# ktrC – Ktr system potassium uptake protein C, Bacillus subtilis

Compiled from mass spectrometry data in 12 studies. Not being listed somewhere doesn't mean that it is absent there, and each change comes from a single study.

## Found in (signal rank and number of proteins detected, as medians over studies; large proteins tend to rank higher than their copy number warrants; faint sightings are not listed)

  cultured cells — #680 of 1700 (8 studies, middle half 560 to 750)
  pellicle biofilm — #880 of 2500 (1 study)
  spores — #830 of 1500 (2 studies, 820 to 840)
  spores and germinating cells — #1000 of 1500 (1 study)

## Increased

  3% ethanol (60 min) vs untreated [Bacillus subtilis PY79 wild-type cells]: 1.7× (n=3)